== Cecal luminal lipid metabolites in C57BL/6 mice after 24 h oral amoxicillin ==

Mice drank amoxicillin or plain vehicle for 24 hours before their cecal contents were collected. Amoxicillin is a beta-lactam antibiotic that cuts overall bacterial numbers and lets Proteobacteria such as Klebsiella expand in the large intestine. The cecum normally hosts the densest microbial community in the mouse gut, so lipids made by bacteria are well represented there.

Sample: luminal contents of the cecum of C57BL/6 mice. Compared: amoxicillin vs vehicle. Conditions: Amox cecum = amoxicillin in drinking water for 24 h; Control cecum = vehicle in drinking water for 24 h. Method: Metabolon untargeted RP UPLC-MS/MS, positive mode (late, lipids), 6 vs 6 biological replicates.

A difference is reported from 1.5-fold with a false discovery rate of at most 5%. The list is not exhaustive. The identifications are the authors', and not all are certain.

Of 219 compounds tested, 24 were higher and 22 lower in “Amox cecum” than in “Control cecum”.

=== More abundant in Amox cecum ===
- CAR 10:1 | 41×, 6/6 agree, q=8e-07
- CAR 8:0 | 15×, 6/6 agree, q=1e-05
- Glycitein | 13×, 6/6 agree, q=5e-06
- Pheophorbide A | 9.4×, 6/6 agree, q=5e-06
- CAR 14:1 (tentative) | 9×, 6/6 agree, q=0.0006
- CAR 18:1;DC (tentative) | 8.9×, 6/6 agree, q=0.0004
- CAR 12:1 | 6.7×, 6/6 agree, q=0.0007
- CAR 11:1 | 6.1×, 6/6 agree, q=0.004
- D-Urobilin | 6.1×, 5/6 agree, q=0.05
- Afromosin | 5.8×, 6/6 agree, q=3e-05
- CAR 14:0 | 5.6×, 6/6 agree, q=6e-05
- CAR 10:0 | 5.2×, 6/6 agree, q=0.002
- CAR 12:0 | 2.7×, 6/6 agree, q=0.0006
- Cer 32:1;O2 (tentative) | 2.5×, 5/6 agree, q=0.02
- Cer 42:3;O2 (tentative) | 2.4×, 5/6 agree, q=0.01
- CAR 16:0 | 2.4×, 6/6 agree, q=0.009
- LPC 16:0 | 2.3×, 5/6 agree, q=0.02
- LPE 18:0 | 2.3×, 6/6 agree, q=0.01
- Cer 17:1;O2/16:0 (tentative) | 2×, 6/6 agree, q=0.01
- SM 18:1;O2/22:0 (tentative) | 1.8×, 5/6 agree, q=0.05
- Cer 35:1;O2 (tentative) | 1.7×, 6/6 agree, q=0.03
- Cer 18:0;O2/16:0 | 1.7×, 5/6 agree, q=0.05
- LPC 18:0 | 1.7×, 6/6 agree, q=0.04
- Cer 18:1;O2/18:0 (tentative) | 1.5×, 6/6 agree, q=0.04

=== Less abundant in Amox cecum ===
- PG 16:0_16:0 | 8.5×, 5/6 agree, q=0.02
- PG 16:0_18:1 | 7.9×, 5/6 agree, q=0.03
- MGDG 16:0_18:2 (tentative) | 6.8×, 5/6 agree, q=0.03
- PE 16:0/16:1 (tentative) | 6.2×, 6/6 agree, q=0.004
- PE 16:0/18:1 | 5.3×, 6/6 agree, q=0.003
- Sphinganine | 5.1×, 6/6 agree, q=0.001
- Sphingosine | 5×, 6/6 agree, q=0.0007
- CAR 18:3 (tentative) | 4.4×, 6/6 agree, q=0.002
- 1-Deoxysphinganine | 4.1×, 6/6 agree, q=0.0004
- DG 18:2_18:2 (tentative) | 3.7×, 6/6 agree, q=0.01
- PE 16:0_16:0 (tentative) | 3.3×, 6/6 agree, q=0.01
- DG 18:2_18:3 (tentative) | 3.2×, 6/6 agree, q=0.02
- DG 18:1_18:2 | 3.2×, 6/6 agree, q=0.007
- DG 16:0_18:2 (tentative) | 3×, 6/6 agree, q=0.009
- PE P-16:0/18:1 (tentative) | 3×, 6/6 agree, q=0.01
- Sphingadienine | 2.9×, 6/6 agree, q=0.005
- CAR 17:0 (tentative) | 2.9×, 6/6 agree, q=0.009
- SPH 17:1;O2 | 2.4×, 6/6 agree, q=0.01
- Cer 20:1;O2/20:0 (tentative) | 2.1×, 6/6 agree, q=0.01
- Stearoyl ethanolamide | 2.1×, 6/6 agree, q=0.02
- NAE 22:0 (tentative) | 2×, 6/6 agree, q=0.04
- gamma-Tocotrienol | 1.9×, 6/6 agree, q=0.04

Most acylcarnitines rise, especially medium-chain ones. Bacterial-type membrane lipids fall, including phosphatidylglycerols and phosphatidylethanolamines such as PE 16:0/16:1, together with free sphingoid bases such as sphinganine and sphingosine. Unmetabolised dietary isoflavones (glycitein, afromosin) accumulate, consistent with reduced bacterial breakdown. Overall, the treated cecal lipid profile shifts toward that of the small intestine, which points to a loss of microbial biomass rather than a direct drug effect on host tissue.